## Staphylococcus aureus femB, Aminoacyltransferase FemB

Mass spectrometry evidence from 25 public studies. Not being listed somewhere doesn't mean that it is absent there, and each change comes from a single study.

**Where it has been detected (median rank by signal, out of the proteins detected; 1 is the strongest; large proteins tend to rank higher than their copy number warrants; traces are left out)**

- cultured cells [no. 300 of 1300 (21 studies, middle half 220 to 480)]

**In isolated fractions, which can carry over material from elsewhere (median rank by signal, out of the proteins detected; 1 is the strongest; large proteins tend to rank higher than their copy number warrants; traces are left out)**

- cultured cells, insoluble fraction [no. 75 of 600 (1 study)]

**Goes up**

- crizotinib (0.5x MIC, 1 h) vs untreated [S. aureus Newman cultured in TSB]: 1.5× (n=3)
- 3.13 µM I16 vs DMSO, stationary phase [Staphylococcus aureus NCTC 8325 cultures in stationary growth phase]: 1.5× (n=3)
- 6 µM L15 (5 h) vs DMSO [Staphylococcus aureus USA300 Lac (JE2) cells]: 1.6× (n=4)
- growth on bovine serum vs growth on BHI [Staphylococcus aureus JE2 (MRSA) cultures grown on agar]: 1.8× (n=5)

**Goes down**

- monensin-resistant mutant 2 vs susceptible parent strain [Staphylococcus aureus USA300 JE2 strains grown in Mueller-Hinton broth]: 1.5× (n=2)
- monensin-resistant mutant 4 vs susceptible parent strain [Staphylococcus aureus USA300 JE2 strains grown in Mueller-Hinton broth]: 1.4× (n=2)
- 6 h vs 3 h of growth [secreted proteins from Staphylococcus aureus USA300 LAC cultures grown in TSB]: 3.6× (n=4)

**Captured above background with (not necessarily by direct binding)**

- PL11 probe enrichment vs DMSO [probe-labelled proteins enriched from live Staphylococcus aureus USA300 TnpdxS cells]: 2.8× (n=3)